# Mus musculus Thyroxine-binding globulin (Serpina7)

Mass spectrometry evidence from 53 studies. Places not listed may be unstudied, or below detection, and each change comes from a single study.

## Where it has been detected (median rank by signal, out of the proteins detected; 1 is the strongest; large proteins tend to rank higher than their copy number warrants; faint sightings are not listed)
- blood serum [#130 of 680 (4 studies, 110 to 170)]
- ascites [#210 of 1500 (2 studies, 110 to 320)]
- synovial fluid [#320 of 2000 (1 study)]
- blood plasma [#200 of 630 (14 studies, middle half 180 to 230)]
- afferent mesenteric lymph [#160 of 330 (1 study)]
- urine [#430 of 2000 (1 study)]
- efferent mesenteric lymph [#190 of 350 (1 study)]
- cerebrospinal fluid [#580 of 1900 (3 studies, 340 to 670)]
- brown adipose tissue [#2400 of 6600 (2 studies, 1000 to 3800)]
- visceral adipose tissue [#3200 of 8700 (1 study)]
- subcutaneous white adipose tissue [#2900 of 7100 (2 studies, 2600 to 3100)]
- subcutaneous adipose tissue [#3400 of 8700 (1 study)]
- gonadal adipose tissue [#3100 of 6400 (1 study)]
- mammary xenograft tumor (Homo sapiens with Mus musculus) [#3800 of 8100 (1 study)]
- heart left ventricle [#3400 of 5100 (1 study)]
- lung [#4000 of 7000 (1 study)]
- liver [#4400 of 7600 (6 studies, 1500 to 6900)]

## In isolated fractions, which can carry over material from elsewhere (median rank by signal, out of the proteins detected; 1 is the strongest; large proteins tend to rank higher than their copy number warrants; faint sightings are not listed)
- blood serum, glycoprotein enrichment [#94 of 600 (1 study)]
- blood serum, HDL [#110 of 610 (1 study)]
- blood serum, depleted of abundant proteins [#120 of 570 (1 study)]

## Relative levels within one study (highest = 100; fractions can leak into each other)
- subcutaneous white adipose tissue 100, gonadal adipose tissue 62, skeletal muscle 58, lung 57, down to large intestine 13

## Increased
- blood plasma of male C57BL/6J mice | high-fat diet vs chow diet, both without exercise | 2.6x (n=11)
- blood plasma of mice | Stab2 knockout vs wild type | 2.2x (n=5)
- blood plasma of UM-HET3 mice | rapamycin vs control | 1.5x (n=26)
- blood plasma of C57BL/6 (Black) mice | 5 days after Trypanosoma brucei brucei infection vs before infection, in control Black mice | 3.4x (n=4)
- blood plasma of haptoglobin-knockout mice | 5 days after Trypanosoma brucei brucei infection vs before infection, in haptoglobin-knockout mice | 2.2x (n=4)
- serum of mice | H. pylori gavage (4 weeks) vs water gavage | 2.1x (n=6)
- brown adipose tissue of adult mice | germline Ucp1 knockout vs wild type | 1.7x (n=8)
- interscapular brown adipose tissue of mice | high-fat diet vs normal chow diet | 4.3x (n=4)
- cerebrospinal fluid of 3-month-old C57BL/6J mice | pexidartinib (PLX3397) microglia depletion vs untreated control | 2.3x (n=9)
- liver of mice | CDAHFD vs regular chow | 2.5x (n=6)
- liver of male C57BL/6 mice | CCl4 vs olive oil control | 3.5x (n=3)
- liver of mice | advanced NASH (fibrotic) vs normal | quantified only in NASH liver (n=8)
- liver of mice | liver-specific Lonp1 knockout vs wild type | quantified only in Lonp1 knockout (n=3)
- cytoplasmic fraction of livers from 3-month-old C57BL/6 mice | hepatocyte-specific Atg7 knockout vs control | 3.1x
- cytoplasmic fraction of livers from 3-month-old C57BL/6 mice | hepatocyte Atg7 knockout with p62 S351A vs control | 3.8x
- liver of mice | high-fat diet vs normal chow diet | 4.6x (n=8)
- lung tissue of mice | bleomycin-induced fibrosis at day 28 vs healthy day 0 | 2.2x (n=4)
- lung of adult C57BL/6J mice | bleomycin (21 days) vs PBS, in wild type | 2.4x (n=3)
- pancreas of mice | cerulein-induced acute pancreatitis vs sham | 2x (n=6)
- right ventricle of mice | Pkp2 conditional knockout vs control | 1.5x (n=5)

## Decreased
- blood plasma of male C57BL/6J mice | endurance exercise vs no exercise, both on a high-fat diet | 2.5x (n=11)
- blood plasma of male C57BL/6J mice | high-intensity interval training vs no exercise, both on a high-fat diet | 3x (n=8)
- albumin- and IgG-depleted blood plasma of adult mice | runner vs sedentary mice | 1.9x (n=8)
- small-protein-enriched blood plasma of male C57BL/6J mice | cold (5 °C) vs thermoneutral (30 °C), 3 weeks | 2.3x (n=8)
- liver of male C57BL/6 mice | NPLC0393 vs no NPLC0393, both with CCl4 | 3.2x (n=3)
- liver of mice | Suox knockout vs wild type | 9.6x (n=5)
- cytoplasmic fraction of livers from 3-month-old C57BL/6 mice | p62 T352A knock-in vs p62 wild type, both with hepatocyte Atg7 knockout | 3.9x
- lung of adult C57BL/6J mice | Adh5 knockout vs wild type, both bleomycin-treated | 1.9x (n=3)
- subcutaneous white adipose tissue of male C57BL/6J mice | cold (5 °C) vs thermoneutral (30 °C), 3 weeks | 2.1x (n=5)